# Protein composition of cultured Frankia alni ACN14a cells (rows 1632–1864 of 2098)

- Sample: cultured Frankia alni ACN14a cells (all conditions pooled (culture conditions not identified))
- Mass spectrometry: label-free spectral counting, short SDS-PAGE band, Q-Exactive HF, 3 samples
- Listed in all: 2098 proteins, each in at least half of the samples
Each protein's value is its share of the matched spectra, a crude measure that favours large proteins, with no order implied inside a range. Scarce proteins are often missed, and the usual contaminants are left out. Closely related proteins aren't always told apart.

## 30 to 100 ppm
- aroD, 3-dehydroquinate dehydratase
- aroF, Phospho-2-dehydro-3-deoxyheptonate aldolase
- atpC, ATP synthase epsilon chain (ATP synthase F1 sector epsilon subunit) (Partial)
- braG, High-affinity branched-chain amino acid transport ATP-binding protein (Partial match)
- cobN, Cobalamin biosynthesis protein cobN
- crtI, Phytoene synthase
- def, Peptide deformylase
- egtB, Hercynine oxygenase
- fdhD, Sulfur carrier protein FdhD
- FRAAL0044, Uncharacterized protein
- FRAAL0082, OmpA-like domain-containing protein
- FRAAL0089, Two-component system response regulator
- FRAAL0091, YncI copper-binding domain-containing protein
- FRAAL0102, Type-4 uracil-DNA glycosylase
- FRAAL0134, DNA-binding protein (Partial)
- FRAAL0147, S-adenosyl methyltransferase
- FRAAL0165, Beta-ureidopropionase (Beta-alanine synthase) (N-carbamoyl-beta-alanine amidohydrolase)
- FRAAL0187, Transcriptional regulator
- FRAAL0215, Macro domain-containing protein
- FRAAL0260, HipA protein
- FRAAL0314, Transcriptional regulator, TETR family
- FRAAL0320, Carboxylic ester hydrolase
- FRAAL0326, High-affinity branched-chain amino acid transport protein (ABC superfamily, atp_bind)
- FRAAL0345, Ketoreductase, short chain dehydrogenase/reductase family
- FRAAL0370, Nucleotide-binding protein
- FRAAL0385, Luciferase-family oxidoreductase
- FRAAL0387, HTH hxlR-type domain-containing protein
- FRAAL0391, Lipoprotein
- FRAAL0420, Short-chain dehydrogenase/reductase
- FRAAL0483, Cytochrome P450
- FRAAL0485, DUF742 domain-containing protein
- FRAAL0505, Calcineurin-like phosphoesterase domain-containing protein
- FRAAL0509, Glycosyl transferase
- FRAAL0536, Acetyltransferase, GnaT family
- FRAAL0551, FAD:protein FMN transferase
- FRAAL0575, Transmembrane oxidoreductase
- FRAAL0621, TetR-family transcriptional regulator
- FRAAL0625, Trehalose synthase (Maltose alpha-D-glucosyltransferase)
- FRAAL0629, Acetyltranferase
- FRAAL0708, Non-haem bromoperoxidase (Bromide peroxidase)
- FRAAL0711, Transcriptional regulator
- FRAAL0715, Rieske domain-containing protein
- FRAAL0723, Formyl-CoA transferase
- FRAAL0734, FAD-dependent oxidoreductase
- FRAAL0739, Monooxygenase with luciferase-like ATPase activity
- FRAAL0749, Outer membrane protein
- FRAAL0755, non-specific serine/threonine protein kinase
- FRAAL0810, Guanylate kinase
- FRAAL0888, Phosphoesterase
- FRAAL0923, Cupin 2 conserved barrel domain-containing protein
- FRAAL0934, Anti-sigma factor antagonist
- FRAAL0962, Transcriptional regulator
- FRAAL1131, MarR-family transcriptional regulator
- FRAAL1199, Phosphomannomutase
- FRAAL1201, Uncharacterized protein
- FRAAL1211, Acyl-CoA carboxylase subunit epsilon
- FRAAL1235, Glycosyltransferase
- FRAAL1317, Uncharacterized protein
- FRAAL1383, Uncharacterized protein
- FRAAL1388, Aldehyde dehydrogenase
- FRAAL1395, OAA-family lectin sugar binding domain-containing protein
- FRAAL1425, TetR-family transcriptional regulator
- FRAAL1437, TetR-type transcriptional regulator
- FRAAL1477, DUF5709 domain-containing protein
- FRAAL1485, Permease component of branched-chain amino acid transport system
- FRAAL1624, Pentapeptide repeat-containing protein
- FRAAL1673, Molybdenum binding protein
- FRAAL1728, Transcriptional regulator (GntR-family)
- FRAAL1746, Secreted deacetylase
- FRAAL1747, Carboxyvinyl-carboxyphosphonate phosphorylmutase
- FRAAL1813, Roadblock/LAMTOR2 domain-containing protein
- FRAAL1816, Uncharacterized protein
- FRAAL1873, N-acetyltransferase domain-containing protein
- FRAAL1892, HTH-type transcriptional regulator
- FRAAL1968, Methylthioribose recycling protein
- FRAAL2011, Membrane protein containing CBS domain
- FRAAL2092, TetR-family transcriptional regulator
- FRAAL2122, dUTPase
- FRAAL2124, DUF3097 domain-containing protein
- FRAAL2186, MoxR-type regulatory protein
- FRAAL2247, Chromosome partitioning protein (Partial match)
- FRAAL2259, Carboxylesterase/lipase
- FRAAL2266, DUF881 domain-containing protein
- FRAAL2278, Polynucleotide kinase PNKP phosphatase domain-containing protein
- FRAAL2328, Aldo/keto reductase
- FRAAL2351, DUF2000 domain-containing protein
- FRAAL2403, Epimerase, PhzF homolog
- FRAAL2461, Aminoglycoside 6'-N-acetyltransferase
- FRAAL2634, Amidohydrolase-related domain-containing protein
- FRAAL2703, Transcriptional regulator
- FRAAL2813, Transcriptional regulator
- FRAAL2848, Glycosyltransferase RgtA/B/C/D-like domain-containing protein
- FRAAL2867, tRNA (adenine(58)-N(1))-methyltransferase TrmI
- FRAAL2880, Uncharacterized protein
- FRAAL2913, Modular polyketide synthase
- FRAAL3059, Uncharacterized protein
- FRAAL3070, Amidohydrolase-related domain-containing protein
- FRAAL3084, Short chain dehydrogenase
- FRAAL3116, MaoC-like domain-containing protein
- FRAAL3130, Acetoacetate decarboxylase
- FRAAL3328, HNH nuclease domain-containing protein
- FRAAL3349, Oxidoreductase
- FRAAL3412, Alpha-methylacyl-CoA racemase
- FRAAL3424, Enoyl-CoA hydratase
- FRAAL3429, Limonene-1,2-epoxide hydrolase
- FRAAL3490, Acyl-CoA dehydrogenase
- FRAAL3494, MaoC-like domain-containing protein
- FRAAL3495, Formyl-CoA transferase
- FRAAL3521, Cyclohex-1-ene-1-carboxylate:CoA ligase
- FRAAL3617, WD-repeat protein
- FRAAL3661, Epoxide hydrolase
- FRAAL3663, MOSC domain-containing protein
- FRAAL3803, Sulfotransferase
- FRAAL3804, DUF2237 domain-containing protein
- FRAAL3818, Molecular chaperone DnaJ
- FRAAL3896, PPM-type phosphatase domain-containing protein
- FRAAL3943, TetR family transcriptional regulator
- FRAAL3954, NACHT domain-containing protein
- FRAAL3977, TetR-family transcriptional regulator
- FRAAL4068, Branched-chain amino acid ABC transport system, solute-binding protein
- FRAAL4112, Aminoglycoside phosphotransferase domain-containing protein
- FRAAL4114, Aldehyde dehydrogenase
- FRAAL4123, Mycothiol-dependent maleylpyruvate isomerase metal-binding domain-containing protein
- FRAAL4125, Uncharacterized protein
- FRAAL4151, Effector-associated domain-containing protein
- FRAAL4166, Regulatory protein
- FRAAL4190, Uncharacterized protein
- FRAAL4206, Cytochrome P450
- FRAAL4207, DUF1059 domain-containing protein
- FRAAL4296, Uncharacterized protein
- FRAAL4302, Phospholipase D-like domain-containing protein
- FRAAL4335, Uncharacterized protein
- FRAAL4361, Uncharacterized protein
- FRAAL4381, Uncharacterized protein
- FRAAL4400, DUF445 domain-containing protein
- FRAAL4470, Metal-dependent hydrolase
- FRAAL4484, Methyltransferase
- FRAAL4504, Ferritin
- FRAAL4509, SAM-dependent chlorinase/fluorinase
- FRAAL4517, Uncharacterized protein
- FRAAL4649, 3-oxoacyl-[acyl-carrier-protein] synthase
- FRAAL4712, Oxidoreductase, short chain dehydrogenase/reductase family
- FRAAL4765, enoyl-CoA hydratase
- FRAAL4767, Acyl-CoA thioesterase
- FRAAL4769, Medium-chain Acyl-CoA dehydrogenase
- FRAAL4811, Superfamily I DNA and RNA helicases
- FRAAL4822, Nudix hydrolase domain-containing protein
- FRAAL4882, Acyl-CoA dehydrogenase
- FRAAL4911, Chitooligosaccharide deacetylase (Nodulation protein B homolog) (Partial match)
- FRAAL4935, TetR-family transcriptional regulator
- FRAAL4993, Type I restriction-modification system, S subunit
- FRAAL4996, Uncharacterized protein
- FRAAL5006, N(4)-bis(aminopropyl)spermidine synthase C-terminal domain-containing protein
- FRAAL5010, Carboxymuconolactone decarboxylase-like domain-containing protein
- FRAAL5024, Cobalt transporter
- FRAAL5048, DUF3052 domain-containing protein
- FRAAL5060, Cytotoxic translational repressor of toxin-antitoxin stability system
- FRAAL5088, Esterase/lipase
- FRAAL5097, Phosphoesterase
- FRAAL5099, Glycosyl transferase
- FRAAL5105, Histidine triad (HIT) protein
- FRAAL5174, Uncharacterized protein
- FRAAL5188, Uncharacterized protein
- FRAAL5217, SseB protein N-terminal domain-containing protein
- FRAAL5253, Secreted protein
- FRAAL5334, Bacteriophytochrome (Phytochrome-like protein)
- FRAAL5342, DNA 3'-5' helicase
- FRAAL5377, Monooxygenase
- FRAAL5391, Zinc finger CGNR domain-containing protein
- FRAAL5490, Cytochrome P450
- FRAAL5541, Serine/threonine-protein kinase pkwA
- FRAAL5563, Uncharacterized protein
- FRAAL5572, Uncharacterized protein
- FRAAL5611, Effector-associated domain-containing protein
- FRAAL5683, DNA-binding protein
- FRAAL5727, Uncharacterized protein
- FRAAL5805, phosphate acyltransferase
- FRAAL5874, Creatininase
- FRAAL5916, DUF1232 domain-containing protein
- FRAAL5957, DUF2127 domain-containing protein
- FRAAL5986, Arginine transport protein (ABC superfamily, peri_bind)
- FRAAL6025, Transcriptional regulatory protein
- FRAAL6045, Endonuclease/exonuclease/phosphatase domain-containing protein
- FRAAL6075, Suppressor of fused-like domain-containing protein
- FRAAL6079, DAGKc domain-containing protein
- FRAAL6080, Phosphotransacetylase
- FRAAL6097, DivIVA domain-containing protein
- FRAAL6141, DNA recombination protein RmuC
- FRAAL6231, DUF501 domain-containing protein
- FRAAL6243, 2-C-methyl-D-erythritol 4-phosphate cytidylyltransferase
- FRAAL6335, Uncharacterized protein
- FRAAL6405, HTH gntR-type domain-containing protein
- FRAAL6415, PPM-type phosphatase domain-containing protein
- FRAAL6420, Diaminopimelate decarboxylase protein
- FRAAL6427, Integral membrane protein
- FRAAL6484, VWFA domain-containing protein
- FRAAL6489, Low molecular weight antigen MTB12-like C-terminal domain-containing protein
- FRAAL6518, PPM-type phosphatase domain-containing protein
- FRAAL6560, Blue (type 1) copper domain-containing protein
- FRAAL6572, Lipopolysaccharide assembly protein A domain-containing protein
- FRAAL6613, HTH-type transcriptional regulator
- FRAAL6657, N-acetylmuramoyl-L-alanine amidase (Autolysin)
- FRAAL6772, UspA domain-containing protein
- FRAAL6783, N-acetyltransferase
- FRAAL6792, Response regulator
- fur, Ferric uptake regulation protein (Ferric uptake regulator)
- garL, 2-dehydro-3-deoxyglucarate aldolase
- glnB, Nitrogen regulatory protein P-II
- gpm, Phosphoglycerate mutase
- hflX, GTPase HflX
- hisE, Phosphoribosyl-ATP pyrophosphatase
- ispF, 2-C-methyl-D-erythritol 2,4-cyclodiphosphate synthase
- lipB, Octanoyltransferase
- modA, Molybdenum binding protein
- murE, UDP-N-acetylmuramoyl-L-alanyl-D-glutamate--2,6-diaminopimelate ligase
- murG, UDP-N-acetylglucosamine--N-acetylmuramyl-(pentapeptide) pyrophosphoryl-undecaprenol N-acetylglucosamine transferase
- murI, Glutamate racemase
- mutT, 8-oxo-dGTP diphosphatase
- nuoE, NADH-quinone oxidoreductase chain E (NADH dehydrogenase I, chain E) (NDH-1, chain E)
- nuoH, NADH-quinone oxidoreductase subunit H
- pcm, Protein-L-isoaspartate O-methyltransferase
- pncA, nicotinamidase
- pqqE, Mycofactocin maturase MftC
- proB, Glutamate 5-kinase
- pyrB, Aspartate carbamoyltransferase catalytic subunit
- recF, DNA replication and repair protein RecF
- relA1, GTP pyrophosphokinase (ATP:GTP 3'-pyrophosphotransferase) (PpGpp synthetase I) ((P)ppGpp synthetase)
- ribA, Riboflavin biosynthesis protein RibBA
- rluA, tRNA pseudouridine synthase B
- rph, Ribonuclease PH
- sigA, RNA polymerase sigma factor SigA
- trpB, Tryptophan synthase beta chain
- ureG, Urease accessory protein UreG